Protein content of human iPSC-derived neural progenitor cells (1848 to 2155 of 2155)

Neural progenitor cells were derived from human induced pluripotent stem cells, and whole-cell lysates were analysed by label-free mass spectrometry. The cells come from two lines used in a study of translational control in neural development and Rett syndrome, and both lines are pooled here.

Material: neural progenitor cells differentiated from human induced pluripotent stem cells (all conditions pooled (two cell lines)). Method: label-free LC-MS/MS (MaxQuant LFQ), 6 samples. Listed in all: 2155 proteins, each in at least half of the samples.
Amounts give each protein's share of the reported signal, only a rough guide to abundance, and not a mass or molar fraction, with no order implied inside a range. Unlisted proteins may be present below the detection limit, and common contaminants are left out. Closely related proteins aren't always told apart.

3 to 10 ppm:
Gene name,Protein name
ABCF2,ATP-binding cassette sub-family F member 2
ABHD12,Lysophosphatidylserine lipase ABHD12
ABLIM1,Actin-binding LIM protein 1
ACBD3,Golgi resident protein GCP60
ACOT8,Acyl-coenzyme A thioesterase 8
ADD3,Gamma-adducin
AGO2/AGO3/AGO1/…,Protein argonaute-2
AHNAK,Neuroblast differentiation-associated protein AHNAK
ALCAM,CD166 antigen
ALDH1A1,Aldehyde dehydrogenase 1A1
ALDH5A1,"Succinate-semialdehyde dehydrogenase, mitochondrial"
AMPH,Amphiphysin
ANAPC7,Anaphase-promoting complex subunit 7
ANK2,Ankyrin-2
ANXA11,Annexin A11
ANXA3,Annexin A3
AQR,RNA helicase aquarius
ARFGEF1/ARFGEF2,Brefeldin A-inhibited guanine nucleotide-exchange protein 1
ARGLU1,Arginine and glutamate-rich protein 1
ARHGEF7,Rho guanine nucleotide exchange factor 7
ARL1,ADP-ribosylation factor-like protein 1
ARMT1,Damage-control phosphatase ARMT1
ASMTL,Probable bifunctional dTTP/UTP pyrophosphatase/methyltransferase protein
ASPH,Aspartyl/asparaginyl beta-hydroxylase
ATL1,Atlastin-1
ATP6AP1,V-type proton ATPase subunit S1
ATP6V0D1,V-type proton ATPase subunit d 1
ATP6V1H,V-type proton ATPase subunit H
ATP9A,Probable phospholipid-transporting ATPase IIA
BAG3,BAG family molecular chaperone regulator 3
BIN1,Myc box-dependent-interacting protein 1
CAB39,Calcium-binding protein 39
CASK,Peripheral plasma membrane protein CASK
CAST,Calpastatin
CAVIN3,Caveolae-associated protein 3
CBR1,Carbonyl reductase [NADPH] 1
CCNB1,G2/mitotic-specific cyclin-B1
CDCA7L,Cell division cycle-associated 7-like protein
CDK5,Cyclin-dependent kinase 5
CDS2,Phosphatidate cytidylyltransferase 2
CEBPZ,CCAAT/enhancer-binding protein zeta
CHTOP,Chromatin target of PRMT1 protein
CNOT1,CCR4-NOT transcription complex subunit 1
CNOT9,CCR4-NOT transcription complex subunit 9
COPS7A,COP9 signalosome complex subunit 7a
CORO1A,Coronin-1A
COX7C,"Cytochrome c oxidase subunit 7C, mitochondrial"
CPS1,"Carbamoyl-phosphate synthase [ammonia], mitochondrial"
CPSF1,Cleavage and polyadenylation specificity factor subunit 1
CSNK1A1/CSNK1A1L,Casein kinase I isoform alpha
CSTF3,Cleavage stimulation factor subunit 3
CTH,Cystathionine gamma-lyase
CUL1,Cullin-1
CUL3,Cullin-3
CYP51A1,Lanosterol 14-alpha demethylase
DCTD,Deoxycytidylate deaminase
DCTN4,Dynactin subunit 4
DCUN1D1,DCN1-like protein 1
DHX36,ATP-dependent DNA/RNA helicase DHX36
DIAPH1,Protein diaphanous homolog 1
DIS3,Exosome complex exonuclease RRP44
DLGAP5,Disks large-associated protein 5
DNAJA3,"DnaJ homolog subfamily A member 3, mitochondrial"
DNAJC7,DnaJ homolog subfamily C member 7
DOLPP1,Dolichyldiphosphatase 1
EBNA1BP2,Probable rRNA-processing protein EBP2
ECI2,Enoyl-CoA delta isomerase 2
EIF2B3,Translation initiation factor eIF2B subunit gamma
EMC2,ER membrane protein complex subunit 2
EMC7,Endoplasmic reticulum membrane protein complex subunit 7
EPB41L1,Band 4.1-like protein 1
EPB41L5/EPB41L4B,Band 4.1-like protein 5
EPHX1,Epoxide hydrolase 1
ERC1,ELKS/Rab6-interacting/CAST family member 1
EVL,Ena/VASP-like protein
EXOSC4,Exosome complex component RRP41
FAF2,FAS-associated factor 2
FAM171A2,Protein FAM171A2
FARP1,"FERM, ARHGEF and pleckstrin domain-containing protein 1"
FN3K,Fructosamine-3-kinase
FNTA,Protein farnesyltransferase/geranylgeranyltransferase type-1 subunit alpha
FTSJ3,pre-rRNA 2'-O-ribose RNA methyltransferase FTSJ3
GAK,Cyclin-G-associated kinase
GCLM,Glutamate--cysteine ligase regulatory subunit
GDAP1,Ganglioside-induced differentiation-associated protein 1
GFUS,GDP-L-fucose synthase
GLMN,Glomulin
GLRX,Glutaredoxin-1
GMPPA,Mannose-1-phosphate guanylyltransferase regulatory subunit alpha
GNA11,Guanine nucleotide-binding protein subunit alpha-11
GNAI1,Guanine nucleotide-binding protein G(i) subunit alpha-1
GNL1,Guanine nucleotide-binding protein-like 1
GOLGA2,Golgin subfamily A member 2
GOLGB1,Golgin subfamily B member 1
GPC2,Glypican-2
GPHN,Gephyrin
GPN1,GPN-loop GTPase 1
GRK2,Beta-adrenergic receptor kinase 1
H1-4/H1-1,Histone H1.4
HEATR1,HEAT repeat-containing protein 1
HIBADH,"3-hydroxyisobutyrate dehydrogenase, mitochondrial"
HLA-A,"HLA class I histocompatibility antigen, A alpha chain"
HLA-B,"HLA class I histocompatibility antigen, B alpha chain"
HMOX2,Heme oxygenase 2
HSPA14,Heat shock 70 kDa protein 14
IDE,Insulin-degrading enzyme
INF2,Inverted formin-2
ITGA3,Integrin alpha-3
ITGA6,Integrin alpha-6
ITPR3,"Inositol 1,4,5-trisphosphate-gated calcium channel ITPR3"
KDSR,3-ketodihydrosphingosine reductase
KIF2C,Kinesin-like protein KIF2C
KIF3B,Kinesin-like protein KIF3B
LANCL1,Glutathione S-transferase LANCL1
LDLR,Low-density lipoprotein receptor
LIG3,DNA ligase 3
LMAN2,Vesicular integral-membrane protein VIP36
LMF2,Lipase maturation factor 2
LSM1,U6 snRNA-associated Sm-like protein LSm1
LSM6,U6 snRNA-associated Sm-like protein LSm6
LUC7L,Putative RNA-binding protein Luc7-like 1
LYPLA2,Acyl-protein thioesterase 2
MACROD1,ADP-ribose glycohydrolase MACROD1
MAK16,Protein MAK16 homolog
MAN2B1,Lysosomal alpha-mannosidase
MAOB,Amine oxidase [flavin-containing] B
MAP1A,Microtubule-associated protein 1A
MAPRE3,Microtubule-associated protein RP/EB family member 3
MEIS2,Homeobox protein Meis2
MFSD10,Major facilitator superfamily domain-containing protein 10
MMUT,"Methylmalonyl-CoA mutase, mitochondrial"
MRPL24,Large ribosomal subunit protein uL24m
MRPL38,Large ribosomal subunit protein mL38
MRPS34,Small ribosomal subunit protein mS34
MRPS7,Small ribosomal subunit protein uS7m
MSMO1,Methylsterol monooxygenase 1
MTA1,Metastasis-associated protein MTA1
MTFR1L,Mitochondrial fission regulator 1-like
MTR,Methionine synthase
MYO18A,Unconventional myosin-XVIIIa
MYO5A,Unconventional myosin-Va
NAA50,N-alpha-acetyltransferase 50
NAPG,Gamma-soluble NSF attachment protein
NCAPD2,Condensin complex subunit 1
NCAPH,Condensin complex subunit 2
NCDN,Neurochondrin
NDUFA2,NADH dehydrogenase [ubiquinone] 1 alpha subcomplex subunit 2
NECAP1,Adaptin ear-binding coat-associated protein 1
NIBAN2,Protein Niban 2
NOC2L,Nucleolar complex protein 2 homolog
NOL6,Nucleolar protein 6
NOSIP,Nitric oxide synthase-interacting protein
NPC2,NPC intracellular cholesterol transporter 2
NUDT11/NUDT10/NUDT4,Diphosphoinositol polyphosphate phosphohydrolase 3-beta
NUDT16L1,Tudor-interacting repair regulator protein
NUP35,Nucleoporin NUP35
NUP88,Nuclear pore complex protein Nup88
NUP98,Nuclear pore complex protein Nup98-Nup96
OSBP,Oxysterol-binding protein 1
OSBPL3,Oxysterol-binding protein-related protein 3
PACS1,Phosphofurin acidic cluster sorting protein 1
PAF1,RNA polymerase II-associated factor 1 homolog
PCCB,"Propionyl-CoA carboxylase beta chain, mitochondrial"
PCK2,"Phosphoenolpyruvate carboxykinase [GTP], mitochondrial"
PCSK1N,ProSAAS
PCYT2,Ethanolamine-phosphate cytidylyltransferase
PDCL3,Phosducin-like protein 3
PDIA5,Protein disulfide-isomerase A5
PDLIM4,PDZ and LIM domain protein 4
PDS5B,Sister chromatid cohesion protein PDS5 homolog B
PELO,Protein pelota homolog
PGM1,Phosphoglucomutase-1
PGM2L1,"Glucose 1,6-bisphosphate synthase"
PGM3,Phosphoacetylglucosamine mutase
PICALM,Phosphatidylinositol-binding clathrin assembly protein
PLCB3,"1-phosphatidylinositol 4,5-bisphosphate phosphodiesterase beta-3"
PLOD1,"Procollagen-lysine,2-oxoglutarate 5-dioxygenase 1"
PLOD3,Multifunctional procollagen lysine hydroxylase and glycosyltransferase LH3
PLRG1,Pleiotropic regulator 1
PLS3,Plastin-3
PLXNA1,Plexin-A1
POGZ,Pogo transposable element with ZNF domain
POLD1,DNA polymerase delta catalytic subunit
POLR2L,"DNA-directed RNA polymerases I, II, and III subunit RPABC5"
PPM1B,Protein phosphatase 1B
PPP1R9B,Neurabin-2
PSMD5,26S proteasome non-ATPase regulatory subunit 5
PSMG1,Proteasome assembly chaperone 1
PTGES2,Prostaglandin E synthase 2
PTRH2,"Peptidyl-tRNA hydrolase 2, mitochondrial"
PTTG1IP,Pituitary tumor-transforming gene 1 protein-interacting protein
PYM1,Partner of Y14 and mago
RAB3A,Ras-related protein Rab-3A
RAB5A,Ras-related protein Rab-5A
RAB5B,Ras-related protein Rab-5B
RBFOX2,RNA binding protein fox-1 homolog 2
RBM12B,RNA-binding protein 12B
RBM15,RNA-binding protein 15
REEP2,Receptor expression-enhancing protein 2
REPS1,RalBP1-associated Eps domain-containing protein 1
RHEB,GTP-binding protein Rheb
RIF1,Telomere-associated protein RIF1
RNF20,E3 ubiquitin-protein ligase BRE1A
RNMT,mRNA cap guanine-N(7) methyltransferase
RRM2,Ribonucleoside-diphosphate reductase subunit M2
RRP12,RRP12-like protein
SAMHD1,Deoxynucleoside triphosphate triphosphohydrolase SAMHD1
SAMM50,Sorting and assembly machinery component 50 homolog
SCAF8/SCAF4,SR-related and CTD-associated factor 8
SCAMP1,Secretory carrier-associated membrane protein 1
SCD,Stearoyl-CoA desaturase
SCD5,Stearoyl-CoA desaturase 5
SCG2,Secretogranin-2
SCG3,Secretogranin-3
SDHB,"Succinate dehydrogenase [ubiquinone] iron-sulfur subunit, mitochondrial"
SEC23B,Protein transport protein Sec23B
SELENOH,Selenoprotein H
SEPTIN5,Septin-5
SH3BP4,SH3 domain-binding protein 4
SH3GLB1,Endophilin-B1
SHC1/SHC2,SHC-transforming protein 1
SHPK,Sedoheptulokinase
SHTN1,Shootin-1
SIN3A,Paired amphipathic helix protein Sin3a
SKIC2,Superkiller complex protein 2
SLC16A1,Monocarboxylate transporter 1
SLC1A5,Neutral amino acid transporter B(0)
SLC25A4,ADP/ATP translocase 1
SLC35A4,SLC35A4 upstream open reading frame protein
SLC4A7,Sodium bicarbonate cotransporter 3
SMAD3/SMAD9/SMAD2,Mothers against decapentaplegic homolog 3
SNAP25,Synaptosomal-associated protein 25
SNAP29,Synaptosomal-associated protein 29
SNAP91,Clathrin coat assembly protein AP180
SPATS2L,SPATS2-like protein
STX16,Syntaxin-16
TBCC,Tubulin-specific chaperone C
TBRG4,FAST kinase domain-containing protein 4
TFCP2/UBP1,Alpha-globin transcription factor CP2
THOP1,Thimet oligopeptidase
TMCO1,Calcium load-activated calcium channel
TOM1L2,TOM1-like protein 2
TRIM2,Tripartite motif-containing protein 2
TRIM24,Transcription intermediary factor 1-alpha
TRIM33,E3 ubiquitin-protein ligase TRIM33
TRIP13,Pachytene checkpoint protein 2 homolog
TRMT10C,tRNA methyltransferase 10 homolog C
TRMT11,tRNA (guanine(10)-N(2))-methyltransferase TRMT11
TRMT6,tRNA (adenine(58)-N(1))-methyltransferase non-catalytic subunit TRM6
UBE2C,Ubiquitin-conjugating enzyme E2 C
UBE2Z,Ubiquitin-conjugating enzyme E2 Z
UFC1,Ubiquitin-fold modifier-conjugating enzyme 1
UNC119B,Protein unc-119 homolog B
UTP4,U3 small nucleolar RNA-associated protein 4 homolog
VPS45,Vacuolar protein sorting-associated protein 45
WASHC2C/WASHC2A,WASH complex subunit 2C
WDR12,Ribosome biogenesis protein WDR12
WDR5,WD repeat-containing protein 5
YTHDF2,YTH domain-containing family protein 2

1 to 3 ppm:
Gene name,Protein name
AKR1B10,Aldo-keto reductase family 1 member B10
ARVCF,Splicing regulator ARVCF
ASS1,Argininosuccinate synthase
ATRX,Transcriptional regulator ATRX
BCAT2,"Branched-chain-amino-acid aminotransferase, mitochondrial"
BCR,Breakpoint cluster region protein
CD44,CD44 antigen
CRACD,Capping protein-inhibiting regulator of actin dynamics
DNAAF5,Dynein axonemal assembly factor 5
DNAJC17,DnaJ homolog subfamily C member 17
EPM2AIP1,EPM2A-interacting protein 1
FAH,Fumarylacetoacetase
FHL2,Four and a half LIM domains protein 2
FLAD1,FAD synthase
GFAP,Glial fibrillary acidic protein
GTF2E2,Transcription initiation factor IIE subunit beta
L1CAM,Neural cell adhesion molecule L1
LGALS3,Galectin-3
MORF4L1,Mortality factor 4-like protein 1
NAA25,"N-alpha-acetyltransferase 25, NatB auxiliary subunit"
NBAS,NBAS subunit of NRZ tethering complex
NBEA,Neurobeachin
P4HA2,Prolyl 4-hydroxylase subunit alpha-2
PDCD11,Protein RRP5 homolog
PHLDA1,Pleckstrin homology-like domain family A member 1
PXN,Paxillin
RHOT1,Mitochondrial Rho GTPase 1
ROCK2/ROCK1,Rho-associated protein kinase 2
SEC11A,Signal peptidase complex catalytic subunit SEC11A
SLIT2,Slit homolog 2 protein
SUN2,SUN domain-containing protein 2
SUPT6H,Transcription elongation factor SPT6
SV2A,Synaptic vesicle glycoprotein 2A
SVIL,Supervillin
TGFB1I1,Transforming growth factor beta-1-induced transcript 1 protein
TJP2,Tight junction protein 2
UTP6,U3 small nucleolar RNA-associated protein 6 homolog
ZMYM2,Zinc finger MYM-type protein 2

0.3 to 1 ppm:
Gene,Name
ASB3,Ankyrin repeat and SOCS box protein 3
CLCN6,H(+)/Cl(-) exchange transporter 6
CLDN6,Claudin-6
CPVL,Probable serine carboxypeptidase CPVL
CSRP1,Cysteine and glycine-rich protein 1
MVP,Major vault protein
NHERF2,Na(+)/H(+) exchange regulatory cofactor NHE-RF2
NT5E,5'-nucleotidase
S100A10,Protein S100-A10
S100A6,Protein S100-A6
SQSTM1,Sequestosome-1